== Slc16a3 (Monocarboxylate transporter 4) in Rattus norvegicus ==

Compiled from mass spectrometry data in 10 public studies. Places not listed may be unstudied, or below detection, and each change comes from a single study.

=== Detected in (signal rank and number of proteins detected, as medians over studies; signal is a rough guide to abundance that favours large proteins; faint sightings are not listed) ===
* cultured neuronal cells  no. 800 of 6300 (1 study)
* cardiomyocyte-neuron co-culture  no. 1100 of 2500 (1 study)
* primitive heart tube  no. 2500 of 7100 (1 study)
* heart primordium  no. 2900 of 7200 (1 study)
* atrial cardiomyocytes  no. 2400 of 4400 (1 study)
* cardiomyocytes  no. 2700 of 4200 (2 studies, 1800 to 3500)

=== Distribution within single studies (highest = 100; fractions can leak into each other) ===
* microvascular fragment spheroids 100, angiotumoroids 51, tumor cell spheroids 37

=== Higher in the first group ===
* rat alveolar macrophage NR8383 cells; iE-DAP (24 h) vs untreated: 1.9× (n=4)

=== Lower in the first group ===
* angiotumoroids of primary rat breast tumor cells co-cultured with adipose-derived microvascular fragments in low-attachment culture vs spheroids of rat adipose-derived microvascular fragments grown in low-attachment culture; angiotumoroid (tumor cells plus microvascular fragments) vs microvascular fragment spheroid: 1.8× (n=4)
* colonic epithelial cells isolated from male Wistar Munich rats; bile acid diet (1% w/w, 10 days) vs control diet: 1.4× (n=5)
* neonatal rat ventricular myocytes in culture; Tbx18 transduction vs GFP transduction: 2.3× (n=5)

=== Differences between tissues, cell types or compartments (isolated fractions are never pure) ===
* Rattus norvegicus; cardiac fibroblasts vs cardiomyocytes: quantified only in cardiomyocytes (n=3)